== DNA ligase (ligA) in Proteus mirabilis ==

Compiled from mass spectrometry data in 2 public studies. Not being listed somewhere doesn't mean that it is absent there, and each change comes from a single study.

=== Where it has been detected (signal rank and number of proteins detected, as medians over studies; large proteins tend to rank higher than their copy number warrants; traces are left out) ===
* cultured cells; rank 360 of 1700 (1 study)
* biofilm (Proteus mirabilis with Escherichia coli); rank 1000 of 5300 (1 study)
* biofilm (Proteus mirabilis with Escherichia coli with Enterococcus faecalis); rank 1100 of 5700 (1 study)
* biofilm (Proteus mirabilis with Enterococcus faecalis); rank 1100 of 5000 (1 study)